## Plasma metabolites in mice fed acarbose versus a control diet

Acarbose inhibits intestinal alpha-glucosidases, so less starch is digested in the small intestine and more reaches the colon, where gut bacteria ferment it. It extends lifespan in mice. Here plasma from acarbose-fed mice was compared with plasma from mice on the control diet, using negative-ion LC-MS.

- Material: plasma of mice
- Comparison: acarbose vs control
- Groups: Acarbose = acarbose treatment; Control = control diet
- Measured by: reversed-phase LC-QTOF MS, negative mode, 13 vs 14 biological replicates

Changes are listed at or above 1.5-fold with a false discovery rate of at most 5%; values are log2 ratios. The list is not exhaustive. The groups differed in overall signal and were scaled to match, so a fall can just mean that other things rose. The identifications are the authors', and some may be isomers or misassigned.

Of 118 compounds compared, 3 were higher and 4 lower in “Acarbose” than in “Control”.

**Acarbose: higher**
- Indolepropionic acid (tentative) | +2.4, 11/13 agree
- Catechol | +1.5, 13/13 agree
- Gluconic acid | +0.9, 8/8 agree

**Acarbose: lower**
- Palmitoleic acid | -1.5, 13/13 agree
- Myristoleic acid | -1.3, 11/11 agree
- Myristic acid | -1.1, 13/13 agree
- Lauric acid | -0.8, 13/13 agree

Indolepropionic acid, which gut bacteria make from tryptophan, rises the most; this fits a shift in gut microbial metabolism, although its identification is tentative. Palmitoleic, myristoleic, myristic and lauric acid are all lower, which is consistent with less de novo fatty acid synthesis when less glucose is absorbed.